## RNA-binding protein, putative (PF3D7_1326300) in Plasmodium falciparum [A0A5K1K940]

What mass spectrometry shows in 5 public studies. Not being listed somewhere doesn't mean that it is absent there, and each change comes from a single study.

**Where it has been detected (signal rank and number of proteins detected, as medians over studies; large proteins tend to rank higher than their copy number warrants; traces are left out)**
• cultured cells  #900 of 3800 (2 studies, 450 to 1400)
• gametocytes  #850 of 3300 (2 studies, 580 to 1100)
• asexual blood stage (Plasmodium falciparum with Homo sapiens)  #1700 of 5900 (1 study)
• cultured cells (Plasmodium falciparum with Homo sapiens)  #1400 of 2500 (1 study)